NOC3 (Nucleolar complex-associated protein 3) in Saccharomyces cerevisiae [Q07896]

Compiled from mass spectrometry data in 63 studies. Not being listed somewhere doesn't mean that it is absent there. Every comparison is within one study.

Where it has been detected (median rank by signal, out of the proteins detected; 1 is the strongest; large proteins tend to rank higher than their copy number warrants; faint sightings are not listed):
• cultured cells; #1500 of 3400 (55 studies, middle half 1200 to 1900)

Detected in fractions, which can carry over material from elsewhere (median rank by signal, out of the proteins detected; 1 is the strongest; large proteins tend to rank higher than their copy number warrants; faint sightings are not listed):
• cultured cells, 78,000 g pellet; #460 of 2800 (1 study)
• cultured cells, ribosomes; #380 of 1900 (1 study)
• cultured cells, ER membranes, Rtn1 immunoisolation; #390 of 1600 (1 study)
• cultured cells, nucleus; #630 of 3400 (1 study)
• cultured cells, crude membranes; #670 of 3500 (1 study)
• cultured cells, chromatin; #880 of 4300 (2 studies, 820 to 940)
• cultured cells, insoluble fraction; #750 of 3000 (2 studies, 700 to 800)
• cultured cells, mitochondria; #780 of 3000 (1 study)

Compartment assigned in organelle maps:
• nucleus; yeast cells

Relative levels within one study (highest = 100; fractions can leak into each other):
• fractions of cultured cells: ER membranes, Rtn1 immunoisolation 100, crude membranes 39, whole 19, carbonate-washed membranes 15
• fractions of cultured cells: 50 kDa filter retentate 100, 100 kDa filter retentate 22, 30 kDa filter retentate 18
• fractions of cultured cells: 78,000 g pellet 100, 24,000 g pellet 42, 6,000 g pellet 36, 1,000 g pellet 34, down to cytosol 26

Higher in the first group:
• Saccharomyces cerevisiae P1 strain colonies grown 4 days on GMA medium; whi2 deletion vs wild type: 1.7-fold (n=3)
• Saccharomyces cerevisiae P1 strain colonies grown 4 days on GMA medium; psr1 psr2 double deletion vs wild type: 1.8-fold (n=3)
• Saccharomyces cerevisiae cells; 2 h recovery vs YPE growth, wild type: 1.7-fold (n=3)

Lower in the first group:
• wild-type Saccharomyces cerevisiae cells grown in SCD medium; tunicamycin (4 h) vs untreated: 1.8-fold (n=4)
• wild-type Saccharomyces cerevisiae cells grown in SCD medium; rpn4 deletion vs wild type, both untreated: 1.6-fold (n=4)
• wild-type Saccharomyces cerevisiae cells grown in SCD medium; tunicamycin (4 h) vs untreated, in rpn4 deletion cells: 1.6-fold (n=4)
• soluble fraction of Saccharomyces cerevisiae cultures; 46 °C for 10 min vs 25 °C: 7.5-fold (n=3)
• soluble fraction of Saccharomyces cerevisiae cultures; 46 °C for 30 min vs 25 °C: quantified only in 25 °C (n=3)
• Saccharomyces cerevisiae chemostat cultures at dilution rate 0.2 per hour; nitrogen limitation (C/N 30) vs carbon limitation: 1.4-fold (n=2)
• Saccharomyces cerevisiae chemostat cultures at dilution rate 0.2 per hour; nitrogen limitation (C/N 50) vs carbon limitation: 1.5-fold (n=2)
• Saccharomyces cerevisiae cells; ethanol vs glucose as carbon source, wild type: 1.5-fold (n=4)

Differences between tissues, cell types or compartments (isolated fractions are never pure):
• high-speed sedimentation fractions of cross-linked lysate of Saccharomyces cerevisiae cells expressing Myc-tagged Tpk3; pellet vs supernatant fraction, unstressed: 6.9-fold higher (n=3)
• Saccharomyces cerevisiae cells expressing Rtn1 bait grown in SCD complete medium; Rtn1-isolated ER membranes vs whole cell lysate: 1.4-fold lower (n=3)